**GPAT9, Glycerol-3-phosphate acyltransferase 9 in Arabidopsis thaliana**

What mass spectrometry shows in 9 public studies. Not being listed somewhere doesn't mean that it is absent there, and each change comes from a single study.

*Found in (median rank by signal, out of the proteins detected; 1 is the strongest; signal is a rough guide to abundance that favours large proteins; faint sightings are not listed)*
- root | no. 2400 of 7100 (4 studies, 2000 to 4700)
- seed | no. 3700 of 7800 (1 study)
- whole plant | no. 5800 of 8400 (2 studies, 4500 to 7100)

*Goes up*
- seeds of Arabidopsis thaliana accession Cvi-0 vs seeds of Arabidopsis thaliana accession Col-0 | Cvi-0 vs Col-0, imbibed seeds, monosomal fraction | 1.9-fold (n=3)

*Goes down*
- seeds of Arabidopsis thaliana accession Cvi-0 | imbibed (48 h) vs after-ripened seeds, monosomal fraction | 1.9-fold (n=3)
- Arabidopsis thaliana plants | nitrogen starvation vs control with nitrogen, in atg7 knockout | 2.3-fold (n=4)
- Arabidopsis thaliana plants | nitrogen starvation vs control with nitrogen, in atg8 nine-gene mutant | 1.8-fold (n=4)

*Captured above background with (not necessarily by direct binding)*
- streptavidin pull-downs from roots of Arabidopsis thaliana seedlings fed biotin | CASP1-TurboID vs plasma membrane TurboID (SYP122) | 13-fold (n=3)